== Trypanosoma cruzi TCDM_14196, Transmembrane protein ==

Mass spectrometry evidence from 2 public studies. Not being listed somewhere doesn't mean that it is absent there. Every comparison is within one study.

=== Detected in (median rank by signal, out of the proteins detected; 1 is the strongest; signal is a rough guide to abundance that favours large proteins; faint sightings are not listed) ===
- cultured cells (Trypanosoma cruzi with Rattus norvegicus): rank 140 of 3100 (1 study)
- cultured cells: rank 420 of 3400 (2 studies, 320 to 520)

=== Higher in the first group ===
- amastigotes vs epimastigotes, in Trypanosoma cruzi Sylvio X10 amastigotes purified from infected H9-C2 cardiomyocyte cultures vs Trypanosoma cruzi Sylvio X10 epimastigotes from axenic culture: 1.8-fold (n=4)